== Daphnia magna APZ42_020164, V-type proton ATPase subunit D [A0A164Y1Q7] ==

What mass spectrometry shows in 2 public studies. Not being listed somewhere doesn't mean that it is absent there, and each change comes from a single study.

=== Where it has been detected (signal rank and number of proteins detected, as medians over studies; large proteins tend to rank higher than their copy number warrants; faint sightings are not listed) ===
- gut  rank 360 of 5000 (1 study)
- whole body  rank 970 of 4400 (1 study)
- whole organism  rank 1100 of 2300 (1 study)